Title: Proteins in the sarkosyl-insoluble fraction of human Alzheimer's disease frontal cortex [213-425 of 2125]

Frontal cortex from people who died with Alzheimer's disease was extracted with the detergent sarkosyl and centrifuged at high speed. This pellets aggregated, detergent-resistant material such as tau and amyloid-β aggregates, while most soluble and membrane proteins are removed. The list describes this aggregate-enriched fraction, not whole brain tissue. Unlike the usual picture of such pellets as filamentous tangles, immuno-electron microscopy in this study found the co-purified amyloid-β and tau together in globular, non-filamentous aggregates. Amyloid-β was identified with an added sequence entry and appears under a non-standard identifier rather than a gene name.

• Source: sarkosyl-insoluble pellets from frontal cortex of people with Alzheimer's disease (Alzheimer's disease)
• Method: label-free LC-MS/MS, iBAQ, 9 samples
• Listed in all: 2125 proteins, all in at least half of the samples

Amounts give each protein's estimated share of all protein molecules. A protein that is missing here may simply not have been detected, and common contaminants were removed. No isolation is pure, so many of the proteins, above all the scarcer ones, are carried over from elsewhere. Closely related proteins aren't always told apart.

• EIF4H (Eukaryotic translation initiation factor 4H) [150 ppm, annotated in: cytoplasm and perinuclear region]
• FLOT2 (Flotillin-2) [150 ppm, annotated in: cell membrane and membrane]
• VDAC1 (Non-selective voltage-gated ion channel VDAC1) [150 ppm, annotated in: mitochondrion and cell membrane]
• WDR37 (WD repeat-containing protein 37) [150 ppm, annotated in: cytoplasm and nucleus]
• VCAN (Versican core protein) [150 ppm, annotated in: secreted and extracellular space]
• FGA (Fibrinogen alpha chain) [150 ppm, annotated in: secreted]
• CDC42 (Cell division control protein 42 homolog) [150 ppm, annotated in: cell membrane and cytoplasm]
• RALY (RNA-binding protein Raly) [140 ppm, annotated in: nucleus]
• GLS (Glutaminase kidney isoform, mitochondrial) [140 ppm, annotated in: mitochondrion and cytoplasm]
• LDHA (L-lactate dehydrogenase A chain) [140 ppm, annotated in: cytoplasm]
• PSMA2 (Proteasome subunit alpha type-2) [140 ppm, annotated in: cytoplasm and nucleus]
• HSPB1 (Heat shock protein beta-1) [140 ppm, annotated in: cytoplasm and nucleus]
• QDPR (Dihydropteridine reductase) [140 ppm]
• GAP43 (Neuromodulin) [140 ppm, annotated in: cell membrane and cell projection]
• MDK (Midkine) [140 ppm, annotated in: secreted]
• CAMK1D (Calcium/calmodulin-dependent protein kinase type 1D) [130 ppm, seen in 8 of 9, annotated in: cytoplasm and nucleus]
• CDK5 (Cyclin-dependent kinase 5) [130 ppm, annotated in: cytoplasm and nucleus]
• ANK2 (Ankyrin-2) [130 ppm, annotated in: cytoplasm and cytoskeleton]
• LGALS1 (Galectin-1) [130 ppm, annotated in: secreted and extracellular space]
• RANBP1 (Ran-specific GTPase-activating protein) [130 ppm]
• DCLK1 (Serine/threonine-protein kinase DCLK1) [130 ppm]
• PRKCA (Protein kinase C alpha type) [130 ppm, annotated in: cytoplasm and cell membrane]
• PAFAH1B1 (Platelet-activating factor acetylhydrolase IB subunit beta) [130 ppm, annotated in: cytoplasm and cytoskeleton]
• SCRN1 (Secernin-1) [130 ppm, annotated in: cytoplasm]
• ATP6V1A (V-type proton ATPase catalytic subunit A) [130 ppm, annotated in: cytoplasm and cytosol]
• PRDX3 (Thioredoxin-dependent peroxide reductase, mitochondrial) [130 ppm, annotated in: mitochondrion and cytoplasm]
• RBM4 (RNA-binding protein 4) [130 ppm, seen in 8 of 9, annotated in: nucleus and nucleolus]
• PTN (Pleiotrophin) [120 ppm, seen in 6 of 9, annotated in: secreted]
• MDH2 (Malate dehydrogenase, mitochondrial) [120 ppm, annotated in: mitochondrion]
• DNM3 (Dynamin-3) [120 ppm, annotated in: cytoplasm and cytoskeleton]
• IQSEC1 (IQ motif and SEC7 domain-containing protein 1) [120 ppm, annotated in: cytoplasm and nucleus]
• ABR (Active breakpoint cluster region-related protein) [120 ppm, annotated in: cell projection and dendritic spine]
• PFKL (ATP-dependent 6-phosphofructokinase, liver type) [120 ppm, annotated in: cytoplasm]
• DDX17 (Probable ATP-dependent RNA helicase DDX17) [120 ppm, annotated in: nucleus and nucleolus]
• SUCLA2 (Succinate--CoA ligase [ADP-forming] subunit beta, mitochondrial) [120 ppm, annotated in: mitochondrion]
• KHDRBS1 (KH domain-containing, RNA-binding, signal transduction-associated protein 1) [120 ppm, seen in 8 of 9, annotated in: nucleus and cytoplasm]
• HNRNPF (Heterogeneous nuclear ribonucleoprotein F) [120 ppm, annotated in: nucleus and nucleoplasm]
• RBFOX1 (RNA binding protein fox-1 homolog 1) [120 ppm, seen in 8 of 9, annotated in: nucleus and cytoplasm]
• ATP1B1 (Sodium/potassium-transporting ATPase subunit beta-1) [120 ppm, annotated in: cell membrane and apical cell membrane]
• HSPA1A/HSPA1B (Heat shock 70 kDa protein 1A) [120 ppm, annotated in: cytoplasm and nucleus]
• PSMA3 (Proteasome subunit alpha type-3) [120 ppm, annotated in: cytoplasm and nucleus]
• RPL8 (Large ribosomal subunit protein uL2) [120 ppm, annotated in: cytoplasm]
• PSMB6 (Proteasome subunit beta type-6) [120 ppm, annotated in: cytoplasm and nucleus]
• IGLC3/IGLC2/IGLC6 (Immunoglobulin lambda constant 3) [120 ppm, annotated in: secreted and cell membrane]
• PHPT1 (14 kDa phosphohistidine phosphatase) [120 ppm, seen in 8 of 9, annotated in: cytoplasm]
• CKMT1A (Creatine kinase U-type, mitochondrial) [120 ppm, annotated in: mitochondrion]
• PHYHIPL (Phytanoyl-CoA hydroxylase-interacting protein-like) [120 ppm]
• MYO5A (Unconventional myosin-Va) [120 ppm]
• WDR47 (WD repeat-containing protein 47) [120 ppm, annotated in: cytoplasm and cytoskeleton]
• TBCB (Tubulin-folding cofactor B) [120 ppm, annotated in: cytoplasm and cytoskeleton]
• PTBP1 (Polypyrimidine tract-binding protein 1) [120 ppm, seen in 8 of 9, annotated in: nucleus]
• RPL22 (Large ribosomal subunit protein eL22) [120 ppm, annotated in: cytoplasm]
• AP2M1 (AP-2 complex subunit mu) [110 ppm, annotated in: cell membrane and membrane]
• SNCB (Beta-synuclein) [110 ppm, annotated in: cytoplasm]
• AK5 (Adenylate kinase isoenzyme 5) [110 ppm, annotated in: cytoplasm]
• PRKACB (cAMP-dependent protein kinase catalytic subunit beta) [110 ppm, annotated in: cytoplasm and cell membrane]
• RPL6 (Large ribosomal subunit protein eL6) [110 ppm, annotated in: cytoplasm and cytosol]
• TUBB4B (Tubulin beta-4B chain) [110 ppm, annotated in: cytoplasm and cytoskeleton]
• MFAP2 (Microfibrillar-associated protein 2) [110 ppm, annotated in: secreted and extracellular space]
• DLAT (Dihydrolipoyllysine-residue acetyltransferase component of pyruvate dehydrogenase complex, mitochondrial) [110 ppm, annotated in: mitochondrion]
• HSPE1 (10 kDa heat shock protein, mitochondrial) [110 ppm, annotated in: mitochondrion]
• NPM1 (Nucleophosmin) [110 ppm, annotated in: nucleus and nucleolus]
• CRYM (Ketimine reductase mu-crystallin) [110 ppm, annotated in: cytoplasm]
• RPL23A (Large ribosomal subunit protein uL23) [110 ppm, annotated in: cytoplasm and nucleus]
• RUFY3 (Protein RUFY3) [110 ppm, annotated in: cytoplasm and endomembrane system]
• PSMB5 (Proteasome subunit beta type-5) [110 ppm, annotated in: cytoplasm and nucleus]
• SEPTIN5 (Septin-5) [110 ppm, annotated in: cytoplasm and cytoskeleton]
• MAP2K1 (Dual specificity mitogen-activated protein kinase kinase 1) [110 ppm, annotated in: cytoplasm and cytoskeleton]
• RHOA (Transforming protein RhoA) [110 ppm, annotated in: cell membrane and cytoplasm]
• PARK7 (Parkinson disease protein 7) [100 ppm, annotated in: cell membrane and cytoplasm]
• C4B (Complement C4-B) [100 ppm, annotated in: secreted and synapse]
• DDAH1 (N(G),N(G)-dimethylarginine dimethylaminohydrolase 1) [100 ppm]
• SNRPG/SNRPGP15 (Small nuclear ribonucleoprotein G) [100 ppm, seen in 7 of 9, annotated in: cytoplasm and cytosol]
• TRIM28 (Transcription intermediary factor 1-beta) [100 ppm, annotated in: nucleus]
• LANCL1 (Glutathione S-transferase LANCL1) [100 ppm, annotated in: cytoplasm and cell membrane]
• CRMP1 (Dihydropyrimidinase-related protein 1) [99 ppm, annotated in: cytoplasm and cytoskeleton]
• RPL35 (Large ribosomal subunit protein uL29) [99 ppm, seen in 8 of 9, annotated in: cytoplasm]
• RPL13A (Large ribosomal subunit protein uL13) [99 ppm, annotated in: cytoplasm]
• PLEC (Plectin) [98 ppm, annotated in: cytoplasm and cytoskeleton]
• RAB10 (Ras-related protein Rab-10) [98 ppm, annotated in: cytoplasmic vesicle membrane and Golgi]
• TUBA8 (Tubulin alpha-8 chain) [98 ppm, seen in 8 of 9, annotated in: cytoplasm and cytoskeleton]
• PRKAR2B (cAMP-dependent protein kinase type II-beta regulatory subunit) [97 ppm, annotated in: cytoplasm and cell membrane]
• PDE1A (Dual specificity calcium/calmodulin-dependent 3',5'-cyclic nucleotide phosphodiesterase 1A) [97 ppm, seen in 7 of 9]
• GOT1 (Aspartate aminotransferase, cytoplasmic) [97 ppm, annotated in: cytoplasm]
• RPS8 (Small ribosomal subunit protein eS8) [97 ppm, annotated in: cytoplasm and membrane]
• MPP2 (MAGUK p55 subfamily member 2) [96 ppm, annotated in: cytoplasm and cytoskeleton]
• PSMB2 (Proteasome subunit beta type-2) [96 ppm, annotated in: cytoplasm and nucleus]
• RPS23 (Small ribosomal subunit protein uS12) [95 ppm, annotated in: cytoplasm and cytosol]
• C1QTNF5 (Complement C1q tumor necrosis factor-related protein 5) [95 ppm, seen in 8 of 9, annotated in: secreted]
• RAP1GAP (Rap1 GTPase-activating protein 1) [95 ppm, seen in 8 of 9, annotated in: Golgi]
• FUBP3 (Far upstream element-binding protein 3) [94 ppm, seen in 8 of 9, annotated in: nucleus]
• CRIP2 (Cysteine-rich protein 2) [93 ppm]
• OGT (UDP-N-acetylglucosamine--peptide N-acetylglucosaminyltransferase 110 kDa subunit) [93 ppm, annotated in: nucleus and cytoplasm]
• CSDE1 (Cold shock domain-containing protein E1) [93 ppm, annotated in: cytoplasm and stress granule]
• FASN (Fatty acid synthase) [91 ppm, annotated in: cytoplasm and melanosome]
• MIF (Macrophage migration inhibitory factor) [91 ppm, seen in 8 of 9, annotated in: secreted and cytoplasm]
• ATP2B1 (Plasma membrane calcium-transporting ATPase 1) [91 ppm, annotated in: cell membrane and basolateral cell membrane]
• STRAP (Serine-threonine kinase receptor-associated protein) [90 ppm, seen in 8 of 9, annotated in: cytoplasm and nucleus]
• RTN1 (Reticulon-1) [90 ppm, seen in 7 of 9, annotated in: endoplasmic reticulum and Golgi]
• CAP2 (Adenylyl cyclase-associated protein 2) [89 ppm, annotated in: cell membrane]
• ANP32E (Acidic leucine-rich nuclear phosphoprotein 32 family member E) [89 ppm, annotated in: cytoplasm and nucleus]
• DDX39B (Spliceosome RNA helicase DDX39B) [89 ppm, annotated in: nucleus and cytoplasm]
• NRGN (Neurogranin) [89 ppm]
• IDH2 (Isocitrate dehydrogenase [NADP], mitochondrial) [88 ppm, annotated in: mitochondrion]
• NME1 (Nucleoside diphosphate kinase A) [88 ppm, annotated in: cytoplasm and nucleus]
• RPL4 (Large ribosomal subunit protein uL4) [87 ppm, annotated in: cytoplasm]
• CD9 (CD9 antigen) [87 ppm, annotated in: cell membrane and membrane]
• TPM3 (Tropomyosin alpha-3 chain) [86 ppm, annotated in: cytoplasm and cytoskeleton]
• VDAC2 (Non-selective voltage-gated ion channel VDAC2) [86 ppm, annotated in: mitochondrion and membrane]
• GIT1 (ARF GTPase-activating protein GIT1) [86 ppm, annotated in: cytoplasm and synapse]
• PTBP2 (Polypyrimidine tract-binding protein 2) [85 ppm, seen in 8 of 9, annotated in: nucleus]
• SFPQ (Splicing factor, proline- and glutamine-rich) [84 ppm, annotated in: nucleus and cytoplasm]
• PCMT1 (Protein-L-isoaspartate(D-aspartate) O-methyltransferase) [84 ppm, annotated in: cytoplasm and cytosol]
• AKR1C1 (Aldo-keto reductase family 1 member C1) [83 ppm, seen in 8 of 9, annotated in: cytoplasm and cytosol]
• GNAS (Guanine nucleotide-binding protein G(s) subunit alpha isoforms short) [82 ppm, annotated in: cell membrane]
• H1-4/H1-3 (Histone H1.4) [82 ppm, annotated in: nucleus and chromosome]
• PSMB7 (Proteasome subunit beta type-7) [81 ppm, annotated in: cytoplasm and nucleus]
• S100B (Protein S100-B) [81 ppm, annotated in: cytoplasm and nucleus]
• EIF2AK2 (Interferon-induced, double-stranded RNA-activated protein kinase) [80 ppm, seen in 8 of 9, annotated in: cytoplasm and nucleus]
• DDX3X (ATP-dependent RNA helicase DDX3X) [80 ppm, annotated in: cell membrane and nucleus]
• UBXN6 (UBX domain-containing protein 6) [80 ppm, seen in 7 of 9, annotated in: cytoplasm and cytosol]
• RACK1 (Small ribosomal subunit protein RACK1) [80 ppm, annotated in: cell membrane and cytoplasm]
• MAP1LC3A (Microtubule-associated protein 1 light chain 3 alpha) [79 ppm, seen in 8 of 9, annotated in: cytoplasmic vesicle and autophagosome membrane]
• RAP1A (Ras-related protein Rap-1A) [79 ppm, annotated in: cell membrane and cytoplasm]
• ARL8B (ADP-ribosylation factor-like protein 8B) [78 ppm, annotated in: late endosome membrane and lysosome]
• CENPV (Centromere protein V) [78 ppm, annotated in: chromosome and centromere]
• DIRAS1 (GTP-binding protein Di-Ras1) [78 ppm, seen in 7 of 9, annotated in: cell membrane]
• IGHG3 (Immunoglobulin heavy constant gamma 3) [78 ppm, annotated in: secreted and cell membrane]
• PARP1 (Poly [ADP-ribose] polymerase 1) [77 ppm, annotated in: chromosome and nucleus]
• MLF2 (Myeloid leukemia factor 2) [77 ppm, seen in 8 of 9, annotated in: cytoplasm and nucleus]
• RAB3D (Ras-related protein Rab-3D) [77 ppm, annotated in: cell membrane]
• TNR (Tenascin-R) [77 ppm, annotated in: secreted and extracellular space]
• DNM2 (Dynamin-2) [76 ppm, annotated in: cytoplasm and cytoskeleton]
• STMN1 (Stathmin) [76 ppm, annotated in: cytoplasm and cytoskeleton]
• ACOT7 (Cytosolic acyl coenzyme A thioester hydrolase) [75 ppm, annotated in: cytoplasm and cytosol]
• CYCS (Cytochrome c) [75 ppm, annotated in: mitochondrion]
• ANXA6 (Annexin A6) [75 ppm, annotated in: cytoplasm and melanosome]
• MYEF2 (Myelin expression factor 2) [74 ppm, seen in 8 of 9, annotated in: nucleus]
• ACOT8 (Acyl-coenzyme A thioesterase 8) [74 ppm, seen in 8 of 9, annotated in: peroxisome]
• PSAT1 (Phosphoserine aminotransferase) [74 ppm]
• GRIPAP1 (GRIP1-associated protein 1) [74 ppm, seen in 8 of 9, annotated in: early endosome membrane and recycling endosome membrane]
• PPP2R2A (Serine/threonine-protein phosphatase 2A 55 kDa regulatory subunit B alpha isoform) [73 ppm]
• ARFGAP1 (ADP-ribosylation factor GTPase-activating protein 1) [73 ppm, seen in 7 of 9, annotated in: cytoplasm and Golgi]
• CNDP2 (Cytosolic non-specific dipeptidase) [73 ppm, annotated in: cytoplasm]
• CLTC (Clathrin heavy chain 1) [73 ppm, annotated in: cytoplasmic vesicle membrane and membrane]
• SH3GL2 (Endophilin-A1) [73 ppm, annotated in: cytoplasm and membrane]
• HNRNPL (Heterogeneous nuclear ribonucleoprotein L) [73 ppm, seen in 8 of 9, annotated in: nucleus and nucleoplasm]
• SEPTIN8 (Septin-8) [72 ppm, annotated in: cytoplasm and cytoskeleton]
• SPTAN1 (Spectrin alpha chain, non-erythrocytic 1) [72 ppm, annotated in: cytoplasm and cytoskeleton]
• NAMPT (Nicotinamide phosphoribosyltransferase) [72 ppm, annotated in: nucleus and cytoplasm]
• HP (Haptoglobin) [72 ppm, annotated in: secreted]
• EPB41L2 (Band 4.1-like protein 2) [72 ppm, annotated in: cytoplasm and cytoskeleton]
• RPL34 (Large ribosomal subunit protein eL34) [71 ppm, seen in 7 of 9, annotated in: cytoplasm and cytosol]
• FBN1 (Fibrillin-1) [71 ppm, annotated in: secreted and extracellular space]
• MAPRE3 (Microtubule-associated protein RP/EB family member 3) [71 ppm, annotated in: cytoplasm and cytoskeleton]
• ATP5F1B (ATP synthase F(1) complex subunit beta, mitochondrial) [71 ppm, annotated in: mitochondrion]
• CRABP1 (Cellular retinoic acid-binding protein 1) [70 ppm, annotated in: cytoplasm]
• APCS (Serum amyloid P-component) [70 ppm, seen in 7 of 9, annotated in: secreted]
• SEPTIN2 (Septin-2) [70 ppm, annotated in: cytoplasm and cytoskeleton]
• FUS (RNA-binding protein FUS) [69 ppm, seen in 8 of 9, annotated in: nucleus]
• GUK1 (Guanylate kinase) [69 ppm, annotated in: photoreceptor inner segment and cytoplasm]
• AARS1 (Alanine--tRNA ligase, cytoplasmic) [69 ppm, annotated in: cytoplasm and nucleus]
• DIRAS2 (GTP-binding protein Di-Ras2) [68 ppm, seen in 8 of 9, annotated in: cell membrane]
• RAB3C (Ras-related protein Rab-3C) [68 ppm, seen in 8 of 9, annotated in: cell membrane]
• NCKIPSD (NCK-interacting protein with SH3 domain) [67 ppm, seen in 7 of 9, annotated in: nucleus]
• FKBP1A (Peptidyl-prolyl cis-trans isomerase FKBP1A) [67 ppm, annotated in: cytoplasm and cytosol]
• ARHGEF2 (Rho guanine nucleotide exchange factor 2) [67 ppm, seen in 8 of 9, annotated in: cytoplasm and cytoskeleton]
• PIP5K1C (Phosphatidylinositol 4-phosphate 5-kinase type-1 gamma) [67 ppm, seen in 8 of 9, annotated in: cell membrane and endomembrane system]
• FBL (rRNA 2'-O-methyltransferase fibrillarin) [67 ppm, annotated in: nucleus and nucleolus]
• DYNC1H1 (Cytoplasmic dynein 1 heavy chain 1) [67 ppm, annotated in: cytoplasm and cytoskeleton]
• ATL1 (Atlastin-1) [66 ppm, seen in 8 of 9, annotated in: endoplasmic reticulum and Golgi]
• SEPTIN11 (Septin-11) [66 ppm, annotated in: cytoplasm and cytoskeleton]
• KIF21A (Kinesin-like protein KIF21A) [66 ppm, annotated in: cytoplasm and cytoskeleton]
• COTL1 (Coactosin-like protein) [66 ppm, annotated in: cytoplasm and cytoskeleton]
• DUSP3 (Dual specificity protein phosphatase 3) [66 ppm, annotated in: nucleus and cytoplasm]
• FKBP8 (Peptidyl-prolyl cis-trans isomerase FKBP8) [66 ppm, seen in 8 of 9, annotated in: mitochondrion]
• MAP1B (Microtubule-associated protein 1B) [65 ppm, annotated in: cytoplasm and cytoskeleton]
• HNRNPDL (Heterogeneous nuclear ribonucleoprotein D-like) [65 ppm, annotated in: nucleus and cytoplasm]
• OXCT1 (Succinyl-CoA:3-ketoacid coenzyme A transferase 1, mitochondrial) [65 ppm, annotated in: mitochondrion]
• SLC1A2 (Excitatory amino acid transporter 2) [64 ppm, annotated in: cell membrane]
• PPP2R1A (Serine/threonine-protein phosphatase 2A 65 kDa regulatory subunit A alpha isoform) [64 ppm, annotated in: cytoplasm and nucleus]
• SUGP2 (SURP and G-patch domain-containing protein 2) [64 ppm, seen in 8 of 9, annotated in: nucleus]
• EIF2B3 (Translation initiation factor eIF2B subunit gamma) [64 ppm, annotated in: cytoplasm and cytosol]
• SNRPF (Small nuclear ribonucleoprotein F) [63 ppm, seen in 8 of 9, annotated in: cytoplasm and cytosol]
• EMD (Emerin) [63 ppm, seen in 7 of 9, annotated in: nucleus]
• PPP2CA (Serine/threonine-protein phosphatase 2A catalytic subunit alpha isoform) [63 ppm, annotated in: cytoplasm and nucleus]
• GMFB (Glia maturation factor beta) [63 ppm]
• MAPK10 (Mitogen-activated protein kinase 10) [63 ppm, seen in 8 of 9, annotated in: cytoplasm and membrane]
• CORO2B (Coronin-2B) [63 ppm, seen in 7 of 9, annotated in: cytoplasm and cytoskeleton]
• SAMHD1 (Deoxynucleoside triphosphate triphosphohydrolase SAMHD1) [63 ppm, seen in 8 of 9, annotated in: nucleus and chromosome]
• ALDH2 (Aldehyde dehydrogenase, mitochondrial) [63 ppm, annotated in: mitochondrion]
• GNAQ (Guanine nucleotide-binding protein G(q) subunit alpha) [62 ppm, annotated in: cell membrane and Golgi]
• CAMKK1 (Calcium/calmodulin-dependent protein kinase kinase 1) [62 ppm, seen in 8 of 9, annotated in: cytoplasm and nucleus]
• RAB7A (Ras-related protein Rab-7a) [62 ppm, annotated in: cytoplasmic vesicle and phagosome membrane]
• SEC22B (Vesicle-trafficking protein SEC22b) [62 ppm, seen in 7 of 9, annotated in: endoplasmic reticulum and Golgi]
• EHD3 (EH domain-containing protein 3) [62 ppm, annotated in: recycling endosome membrane and cell membrane]
• EEF2 (Elongation factor 2) [61 ppm, annotated in: cytoplasm and nucleus]
• AP3B2 (AP-3 complex subunit beta-2) [61 ppm, annotated in: cytoplasmic vesicle and clathrin-coated vesicle membrane]
• PTMA (Prothymosin alpha) [61 ppm, seen in 7 of 9, annotated in: nucleus]
• GNG12 (Guanine nucleotide-binding protein G(I)/G(S)/G(O) subunit gamma-12) [61 ppm, seen in 7 of 9, annotated in: cell membrane]
• CTNNB1 (Catenin beta-1) [60 ppm, annotated in: cytoplasm and nucleus]
• PRKCE (Protein kinase C epsilon type) [60 ppm, annotated in: cytoplasm and cytoskeleton]
• RAP2A (Ras-related protein Rap-2a) [59 ppm, annotated in: midbody and cell projection]
• CAMKK2 (Calcium/calmodulin-dependent protein kinase kinase 2) [58 ppm, seen in 7 of 9, annotated in: nucleus and cytoplasm]
• PIP4K2B (Phosphatidylinositol 5-phosphate 4-kinase type-2 beta) [58 ppm, annotated in: endoplasmic reticulum and cell membrane]
• HTRA1 (Serine protease HTRA1) [58 ppm, seen in 8 of 9, annotated in: cell membrane and secreted]
• GNB5 (Guanine nucleotide-binding protein subunit beta-5) [58 ppm, annotated in: membrane]
• ANXA5 (Annexin A5) [58 ppm]
• SRC (Proto-oncogene tyrosine-protein kinase Src) [57 ppm, annotated in: cell membrane and mitochondrion]
• SNRPB/SNRPN (Small nuclear ribonucleoprotein-associated proteins B and B') [57 ppm, annotated in: cytoplasm and cytosol]
• IGHG1 (Immunoglobulin heavy constant gamma 1) [57 ppm, annotated in: secreted and cell membrane]
• H1-0 (Histone H1.0) [57 ppm, annotated in: nucleus and chromosome]
• ARHGAP1 (Rho GTPase-activating protein 1) [57 ppm, seen in 7 of 9, annotated in: cytoplasm]